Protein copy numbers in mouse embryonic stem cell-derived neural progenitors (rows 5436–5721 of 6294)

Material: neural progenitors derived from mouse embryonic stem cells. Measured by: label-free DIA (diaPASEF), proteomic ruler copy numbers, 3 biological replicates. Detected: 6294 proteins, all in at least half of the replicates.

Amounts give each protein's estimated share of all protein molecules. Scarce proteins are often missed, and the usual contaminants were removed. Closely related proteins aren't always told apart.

gene	protein_id	name	amount (ppm)
Ipo13	Q8K0C1	Importin-13	5.6
Rprd2	Q6NXI6	Regulation of nuclear pre-mRNA domain-containing protein 2	5.5
Pkp2	Q9CQ73	Plakophilin-2	5.5
Snx16	Q8C080	Sorting nexin-16	5.5
Trpc4ap	Q9JLV2	Short transient receptor potential channel 4-associated protein	5.5
Dgcr2	P98154	Integral membrane protein DGCR2/IDD	5.5
Ofd1	Q80Z25	Centriole and centriolar satellite protein OFD1	5.5
Usp1	Q8BJQ2	Ubiquitin carboxyl-terminal hydrolase 1	5.5
Prdm8	Q8BZ97	PR domain zinc finger protein 8	5.5
Cdc37l1	Q9CZP7	Hsp90 co-chaperone Cdc37-like 1	5.5
Phldb1	Q6PDH0	Pleckstrin homology-like domain family B member 1	5.5
Pomk	Q3TUA9	Protein O-mannose kinase	5.5
Accs	A2AIG8	1-aminocyclopropane-1-carboxylate synthase-like protein 1	5.5
Ece1	Q4PZA2	Endothelin-converting enzyme 1	5.5
Camsap3	Q80VC9	Calmodulin-regulated spectrin-associated protein 3	5.5
Zfx	P17012	Zinc finger X-chromosomal protein	5.5
Pacs2	Q3V3Q7	Phosphofurin acidic cluster sorting protein 2	5.5
Hlcs	Q920N2	Biotin--protein ligase	5.5
Mpdz	Q8VBX6	Multiple PDZ domain protein	5.5
Ttf1	Q62187	Transcription termination factor 1	5.5
Ebf3	O08791	Transcription factor COE3	5.4
Erf	P70459	ETS domain-containing transcription factor ERF	5.4
Arsa	P50428	Arylsulfatase A	5.4
Zfp280b	Q505F4	Zinc finger protein 280B	5.4
Hdac4	Q6NZM9	Histone deacetylase 4	5.4
Mcm3ap	Q9WUU9	Germinal-center associated nuclear protein	5.4
Zmiz1	Q6P1E1	Zinc finger MIZ domain-containing protein 1	5.4
Lamb2	Q61292	Laminin subunit beta-2	5.4
Pcdhgc3	Q91XX1	Protocadherin gamma C3	5.4
Ddhd2	Q80Y98	Triacylglycerol hydrolase DDHD2	5.4
Dpp8	Q80YA7	Dipeptidyl peptidase 8	5.4
Ttc13	A0A1L1SSC7	Tetratricopeptide repeat domain 13	5.4
Xpc	P51612	DNA repair protein complementing XP-C cells homolog	5.4
Setdb1	O88974	Histone-lysine N-methyltransferase SETDB1	5.4
Otud7b	B2RUR8	OTU domain-containing protein 7B	5.4
Rab3gap1	Q80UJ7	Rab3 GTPase-activating protein catalytic subunit	5.4
Nek1	P51954	Serine/threonine-protein kinase Nek1	5.4
Asb6	Q91ZU1	Ankyrin repeat and SOCS box protein 6	5.4
Kif3b	Q61771	Kinesin-like protein KIF3B	5.4
Cpm	Q80V42	Carboxypeptidase M	5.3
Mtmr3	Q8K296	Phosphatidylinositol-3,5-bisphosphate 3-phosphatase MTMR3	5.3
Scaf1	Q5U4C3	Splicing factor, arginine/serine-rich 19	5.3
Grip1	Q925T6	Glutamate receptor-interacting protein 1	5.3
Zfp62	Q8C827	Zinc finger protein 62	5.3
Mitd1	Q8VDV8	MIT domain-containing protein 1	5.3
Inpp5f	Q8CDA1	Phosphatidylinositide phosphatase SAC2	5.3
Tbc1d9b	Q5SVR0	TBC1 domain family member 9B	5.3
Cnnm3	Q32NY4	Metal transporter CNNM3	5.3
Fut8	Q9WTS2	Alpha-(1,6)-fucosyltransferase	5.3
Mars2	Q499X9	Methionine--tRNA ligase, mitochondrial	5.3
Fam114a1	Q9D281	Protein Noxp20	5.3
Blm	O88700	RecQ-like DNA helicase BLM	5.3
Man2a1	P27046	Alpha-mannosidase 2	5.3
Trappc11	B2RXC1	Trafficking protein particle complex subunit 11	5.3
Vps8	Q0P5W1	Vacuolar protein sorting-associated protein 8 homolog	5.3
Atp6v0a2	P15920	V-type proton ATPase 116 kDa subunit a 2	5.3
Kif1b	Q60575	Kinesin-like protein KIF1B	5.3
Spata13	Q5DU57	Spermatogenesis-associated protein 13	5.3
Kat2a	Q9JHD2	Histone acetyltransferase KAT2A	5.3
Pi4ka	E9Q3L2	Phosphatidylinositol 4-kinase alpha	5.2
Sh2b2	Q9JID9	SH2B adapter protein 2	5.2
Rnf34	Q99KR6	E3 ubiquitin-protein ligase RNF34	5.2
Mcm10	Q0VBD2	Protein MCM10 homolog	5.2
Oxsm	Q9D404	3-oxoacyl-[acyl-carrier-protein] synthase, mitochondrial	5.2
Itprip	Q3TNL8	Inositol 1,4,5-trisphosphate receptor-interacting protein	5.2
Acvr2b	P27040	Activin receptor type-2B	5.2
Pwwp2a	Q69Z61	PWWP domain-containing protein 2A	5.2
Fam193a	Q8CGI1	Protein FAM193A	5.2
Slc27a3	O88561	Long-chain fatty acid transport protein 3	5.2
Ptpn13	Q64512	Tyrosine-protein phosphatase non-receptor type 13	5.2
Aim2	Q91VJ1	Interferon-inducible protein AIM2	5.2
Rmnd1	Q8CI78	Required for meiotic nuclear division protein 1 homolog	5.2
Capn1	O35350	Calpain-1 catalytic subunit	5.2
Adar	Q99MU3	Double-stranded RNA-specific adenosine deaminase	5.2
Acox3	Q9EPL9	Peroxisomal acyl-coenzyme A oxidase 3	5.2
Kdm4c	Q8VCD7	Lysine-specific demethylase 4C	5.2
Pkp4	Q68FH0	Plakophilin-4	5.2
Cdc7	Q9Z0H0	Cell division cycle 7-related protein kinase	5.2
Fam193b	Q3U2K0	Protein FAM193B	5.1
Itga5	P11688	Integrin alpha-5	5.1
Acsl6	Q91WC3	Long-chain-fatty-acid--CoA ligase 6	5.1
Slc12a4	Q9JIS8	Solute carrier family 12 member 4	5.1
Gripap1	Q8VD04	GRIP1-associated protein 1	5.1
Polr3e	Q9CZT4	DNA-directed RNA polymerase III subunit RPC5	5.1
Tnip1	Q9WUU8	TNFAIP3-interacting protein 1	5.1
Obsl1	D3YYU8	Obscurin-like protein 1	5.1
Tctn2	Q2MV57	Tectonic-2	5.1
R3hdm1	E9Q9Q2	R3H domain-containing 1	5.1
Tarbp1	E9Q368	tRNA (guanosine(18)-2'-O)-methyltransferase TARBP1	5.1
Zzz3	Q6KAQ7	ZZ-type zinc finger-containing protein 3	5.1
Specc1	Q5SXY1	Cytospin-B	5.1
Wwp2	Q9DBH0	NEDD4-like E3 ubiquitin-protein ligase WWP2	5.1
Bcl9	Q9D219	B-cell CLL/lymphoma 9 protein	5.1
Tbc1d10b	Q8BHL3	TBC1 domain family member 10B	5.1
Gpatch1	Q9DBM1	G patch domain-containing protein 1	5.1
Dido1	Q8C9B9	Death-inducer obliterator 1	5.1
Ppp2r5b	Q6PD28	Serine/threonine-protein phosphatase 2A 56 kDa regulatory subunit beta isoform	5.1
Fbxo21	Q8VDH1	F-box only protein 21	5.1
Ctnnal1	O88327	Alpha-catulin	5.1
Myo6	Q64331	Unconventional myosin-VI	5.1
Daam1	Q8BPM0	Disheveled-associated activator of morphogenesis 1	5.1
Myo9b	Q9QY06	Unconventional myosin-IXb	5
Ano10	Q8BH79	Anoctamin-10	5
Mtcl2	E1U8D0	Microtubule cross-linking factor 2	5
Brpf3	B2KF05	Bromodomain and PHD finger-containing protein 3	5
Znf740	Q6NZQ6	Zinc finger protein 740	5
Cpe	Q00493	Carboxypeptidase E	5
Trim9	Q8C7M3	E3 ubiquitin-protein ligase TRIM9	5
Efcab14	Q8BGQ6	EF-hand calcium-binding domain-containing protein 14	5
Ambra1	A2AH22	Activating molecule in BECN1-regulated autophagy protein 1	5
Tmem168	Q91VX9	Transmembrane protein 168	5
Pan3	Q640Q5	PAN2-PAN3 deadenylation complex subunit Pan3	5
Samtor	Q8BXK4	S-adenosylmethionine sensor upstream of mTORC1	5
Mcam	Q8R2Y2	Cell surface glycoprotein MUC18	5
Uggt2	E9Q4X2	UDP-glucose glycoprotein glucosyltransferase 2	5
Prpf40b	Q80W14	Pre-mRNA-processing factor 40 homolog B	5
Virma	A2AIV2	Protein virilizer homolog	5
Nhs	B1AV60	NHS actin-remodeling regulator	5
Med14	A2ABV5	Mediator of RNA polymerase II transcription subunit 14	5
Dgke	Q9R1C6	Diacylglycerol kinase epsilon	5
Ubr5	Q80TP3	E3 ubiquitin-protein ligase UBR5	4.9
Evi5	P97366	Ecotropic viral integration site 5 protein	4.9
Anks1a	P59672	Ankyrin repeat and SAM domain-containing protein 1A	4.9
Map2k5	Q9WVS7	Dual specificity mitogen-activated protein kinase kinase 5	4.9
Mboat7	Q8CHK3	Membrane-bound acylglycerophosphatidylinositol O-acyltransferase MBOAT7	4.9
Vars2	Q3U2A8	Valine--tRNA ligase, mitochondrial	4.9
Lrp1	Q91ZX7	Prolow-density lipoprotein receptor-related protein 1	4.9
Cdk13	Q69ZA1	Cyclin-dependent kinase 13	4.9
Lrif1	Q8CDD9	Ligand-dependent nuclear receptor-interacting factor 1	4.9
Hsf2	P38533	Heat shock factor protein 2	4.9
Cgn	P59242	Cingulin	4.9
Fam171a2	A2A699	Protein FAM171A2	4.9
Phc1	Q64028	Polyhomeotic-like protein 1	4.9
Zmym1	A2A7T8	Zinc finger, MYM domain-containing 1	4.9
Sowahc	Q8C0J6	Ankyrin repeat domain-containing protein SOWAHC	4.9
Bub1b	Q9Z1S0	Mitotic checkpoint serine/threonine-protein kinase BUB1 beta	4.9
Mib1	Q80SY4	E3 ubiquitin-protein ligase MIB1	4.9
Phkb	Q7TSH2	Phosphorylase b kinase regulatory subunit beta	4.8
Madd	Q80U28	MAP kinase-activating death domain protein	4.8
Cnp	P16330	2',3'-cyclic-nucleotide 3'-phosphodiesterase	4.8
Anxa1	P10107	Annexin A1	4.8
Net1	Q9Z206	Neuroepithelial cell-transforming gene 1 protein	4.8
Erap1	Q9EQH2	Endoplasmic reticulum aminopeptidase 1	4.8
Bbs1	Q3V3N7	BBSome complex member BBS1	4.8
Nfkb1	P25799	Nuclear factor NF-kappa-B p105 subunit	4.8
Enpp4	Q8BTJ4	Bis(5'-adenosyl)-triphosphatase enpp4	4.8
Cenpi	Q8K1K4	Centromere protein I	4.8
Slc44a1	Q6X893	Choline transporter-like protein 1	4.8
Ccdc186	Q8C9S4	Coiled-coil domain-containing protein 186	4.8
Smcr8	Q3UMB5	Guanine nucleotide exchange protein SMCR8	4.8
Dpp7	Q9ET22	Dipeptidyl peptidase 2	4.8
Cmtr2	Q8BWQ4	Cap-specific mRNA (nucleoside-2'-O-)-methyltransferase 2	4.8
Trim3	Q9R1R2	Tripartite motif-containing protein 3	4.8
Nbr1	P97432	Next to BRCA1 gene 1 protein	4.8
Acot2	Q9QYR9	Acyl-coenzyme A thioesterase 2, mitochondrial	4.8
Sin3b	Q62141	Paired amphipathic helix protein Sin3b	4.8
Lars2	Q8VDC0	Probable leucine--tRNA ligase, mitochondrial	4.8
Prr14	Q7TPN9	Proline-rich protein 14	4.8
Tmem132e	Q6IEE6	Transmembrane protein 132E	4.7
Gjc1	P28229	Gap junction gamma-1 protein	4.7
Xrn1	P97789	5'-3' exoribonuclease 1	4.7
Fkbp15	Q6P9Q6	FK506-binding protein 15	4.7
Tm7sf2	Q71KT5	Delta(14)-sterol reductase TM7SF2	4.7
Znf618	Q80YY7	Zinc finger protein 618	4.7
Cxcr4	P70658	C-X-C chemokine receptor type 4	4.7
E2f6	O54917	Transcription factor E2F6	4.7
Plxnb2	B2RXS4	Plexin-B2	4.7
Nsd3	Q6P2L6	Histone-lysine N-methyltransferase NSD3	4.7
Kiaa0319l	Q8K135	Dyslexia-associated protein KIAA0319-like protein	4.7
Wwc2	Q6NXJ0	Protein WWC2	4.7
Coro1a	O89053	Coronin-1A	4.7
Serhl	Q9EPB5	Serine hydrolase-like protein	4.7
Rbl1	Q64701	Retinoblastoma-like protein 1	4.7
Tysnd1	Q9DBA6	Peroxisomal leader peptide-processing protease	4.7
Bub1	O08901	Mitotic checkpoint serine/threonine-protein kinase BUB1	4.7
Emsy	Q8BMB0	BRCA2-interacting transcriptional repressor EMSY	4.7
Mex3d	Q3UE17	RNA-binding protein MEX3D	4.7
Pask	Q8CEE6	PAS domain-containing serine/threonine-protein kinase	4.7
Kif1c	O35071	Kinesin-like protein KIF1C	4.7
Trim41	Q5NCC3	E3 ubiquitin-protein ligase TRIM41	4.6
Eea1	Q8BL66	Early endosome antigen 1	4.6
Map4k5	Q8BPM2	Mitogen-activated protein kinase kinase kinase kinase 5	4.6
Capn7	Q9R1S8	Calpain-7	4.6
Mapkapk3	Q3UMW7	MAP kinase-activated protein kinase 3	4.6
Pex6	Q99LC9	Peroxisomal ATPase PEX6	4.6
Ddc	O88533	Aromatic-L-amino-acid decarboxylase	4.6
Sulf2	Q8CFG0	Extracellular sulfatase Sulf-2	4.6
Wdtc1	Q80ZK9	WD and tetratricopeptide repeats protein 1	4.6
Rassf8	Q8CJ96	Ras association domain-containing protein 8	4.6
Prkce	P16054	Protein kinase C epsilon type	4.6
Smg7	Q5RJH6	Nonsense-mediated mRNA decay factor SMG7	4.6
Dock11	A2AF47	Dedicator of cytokinesis protein 11	4.6
Ocrl	Q6NVF0	Inositol polyphosphate 5-phosphatase OCRL	4.6
Firrm	Q3TQQ9	FIGNL1-interacting regulator of recombination and mitosis	4.6
Ephb4	P54761	Ephrin type-B receptor 4	4.6
Polr3b	P59470	DNA-directed RNA polymerase III subunit RPC2	4.6
Hip1r	Q9JKY5	Huntingtin-interacting protein 1-related protein	4.6
Phyh	O35386	Phytanoyl-CoA dioxygenase, peroxisomal	4.6
Golga3	P55937	Golgin subfamily A member 3	4.6
Twnk	Q8CIW5	Twinkle mtDNA helicase	4.6
Man2c1	Q91W89	Alpha-mannosidase 2C1	4.6
Znf532	Q6NXK2	Zinc finger protein 532	4.6
Hectd3	Q3U487	E3 ubiquitin-protein ligase HECTD3	4.5
Wdr35	Q8BND3	WD repeat-containing protein 35	4.5
Mttp	O08601	Microsomal triglyceride transfer protein large subunit	4.5
Ctnna2	Q61301	Catenin alpha-2	4.5
Ptcd1	Q8C2E4	Pentatricopeptide repeat-containing protein 1, mitochondrial	4.5
Pdlim4	P70271	PDZ and LIM domain protein 4	4.5
Tsc22d2	E9Q7M2	TSC22 domain family protein 2	4.5
Zc3h13	E9Q784	Zinc finger CCCH domain-containing protein 13	4.5
Tle4	Q62441	Transducin-like enhancer protein 4	4.5
Raph1	F2Z3U3	Ras association (RalGDS/AF-6) and pleckstrin homology domains 1	4.5
Sec24d	Q6NXL1	Sec24-related gene family, member D (S. cerevisiae)	4.5
Ski	Q60698	Ski oncogene	4.5
Vav2	Q60992	Guanine nucleotide exchange factor VAV2	4.5
Ccnyl1	D3YUJ3	Cyclin-Y-like protein 1	4.5
Slc29a1	Q9JIM1	Equilibrative nucleoside transporter 1	4.5
Micu2	Q8CD10	Calcium uptake protein 2, mitochondrial	4.5
Kansl1	Q80TG1	KAT8 regulatory NSL complex subunit 1	4.5
Utrn	E9Q6R7	Utrophin	4.5
Plcg2	Q8CIH5	1-phosphatidylinositol 4,5-bisphosphate phosphodiesterase gamma-2	4.5
Ldlrap1	Q8C142	Low density lipoprotein receptor adapter protein 1	4.4
Irs2	P81122	Insulin receptor substrate 2	4.4
Phf12	Q5SPL2	PHD finger protein 12	4.4
Kdm2b	Q6P1G2	Lysine-specific demethylase 2B	4.4
Bmpr1a	P36895	Bone morphogenetic protein receptor type-1A	4.4
Rlf	A2A7F4	Rearranged L-myc fusion sequence	4.4
Mthfr	Q9WU20	Methylenetetrahydrofolate reductase (NADPH)	4.4
Cdca2	Q14B71	Cell division cycle-associated protein 2	4.4
Znf609	Q8BZ47	Zinc finger protein 609	4.4
Nipbl	Q6KCD5	Nipped-B-like protein	4.4
Epc1	Q8C9X6	Enhancer of polycomb homolog 1	4.4
Dnajc1	Q61712	DnaJ homolog subfamily C member 1	4.4
Kif20b	Q80WE4	Kinesin-like protein KIF20B	4.3
Adarb1	Q91ZS8	Double-stranded RNA-specific editase 1	4.3
Fbxl8	Q8CIG9	F-box/LRR-repeat protein 8	4.3
Qser1	A0A338P6K9	Glutamine and serine-rich protein 1	4.3
Pot1	Q91WC1	Protection of telomeres protein 1	4.3
Znf451	Q8C0P7	E3 SUMO-protein ligase ZNF451	4.3
Tmem131	O70472	Transmembrane protein 131	4.3
Cir1	Q9DA19	Corepressor interacting with RBPJ 1	4.3
Fastkd5	Q7TMV3	FAST kinase domain-containing protein 5, mitochondrial	4.3
Shroom2	A2ALU4	Protein Shroom2	4.3
Tctn1	Q8BZ64	Tectonic-1	4.3
Nfrkb	Q6PIJ4	Nuclear factor related to kappa-B-binding protein	4.3
Ythdc2	B2RR83	3'-5' RNA helicase YTHDC2	4.3
Pms2	P54279	Mismatch repair endonuclease PMS2	4.3
Cntrob	Q8CB62	Centrobin	4.3
Pyroxd1	Q3TMV7	Pyridine nucleotide-disulfide oxidoreductase domain-containing protein 1	4.3
Map1a	Q9QYR6	Microtubule-associated protein 1A	4.3
C2cd5	Q7TPS5	C2 domain-containing protein 5	4.3
Myo18a	Q9JMH9	Unconventional myosin-XVIIIa	4.3
Dock1	Q8BUR4	Dedicator of cytokinesis protein 1	4.3
Usp42	B2RQC2	Ubiquitin carboxyl-terminal hydrolase 42	4.3
Ubr3	Q5U430	E3 ubiquitin-protein ligase UBR3	4.3
Nckipsd	Q9ESJ4	NCK-interacting protein with SH3 domain	4.3
Abl2	Q4JIM5	Tyrosine-protein kinase ABL2	4.3
Flnc	Q8VHX6	Filamin-C	4.3
Ift80	Q8K057	Intraflagellar transport protein 80 homolog	4.2
Klhl26	Q8BGY4	Kelch-like protein 26	4.2
Bcr	Q6PAJ1	Breakpoint cluster region protein	4.2
Usp34	Q6ZQ93	Ubiquitin carboxyl-terminal hydrolase 34	4.2
Map3k3	Q61084	Mitogen-activated protein kinase kinase kinase 3	4.2
Q8C4P0	Q8C4P0	Uncharacterized protein KIAA1958 homolog	4.2
Plxnb1	Q8CJH3	Plexin-B1	4.2
Ncoa2	Q61026	Nuclear receptor coactivator 2	4.2
Ltn1	Q6A009	E3 ubiquitin-protein ligase listerin	4.2
Eef2k	O08796	Eukaryotic elongation factor 2 kinase	4.2
Man2b2	O54782	Epididymis-specific alpha-mannosidase	4.2
Zfp362	B1ASA5	Zinc finger protein 362	4.2
Tmcc1	Q69ZZ6	Transmembrane and coiled-coil domains protein 1	4.2
Jade3	Q6IE82	Protein Jade-3	4.2
Fnip1	Q68FD7	Folliculin-interacting protein 1	4.2
Ggnbp2	Q5SV77	Gametogenetin-binding protein 2	4.2
Stim2	P83093	Stromal interaction molecule 2	4.2
Kansl3	A2RSY1	KAT8 regulatory NSL complex subunit 3	4.2
Kbtbd7	G5E8C2	Kelch repeat and BTB (POZ) domain-containing 7	4.2
Sik3	Q6P4S6	Serine/threonine-protein kinase SIK3	4.2
Fbxl6	Q9QXW0	F-box/LRR-repeat protein 6	4.2
Rwdd2b	Q99M03	RWD domain-containing protein 2B	4.1
Uimc1	Q5U5Q9	BRCA1-A complex subunit RAP80	4.1
Arfgef1	G3X9K3	Brefeldin A-inhibited guanine nucleotide-exchange protein 1	4.1
Focad	A2AKG8	Focadhesin	4.1
Brpf1	B2RRD7	Peregrin	4.1
P3h4	Q8K2B0	Endoplasmic reticulum protein SC65	4.1
Alas1	Q8VC19	5-aminolevulinate synthase, non-specific, mitochondrial	4.1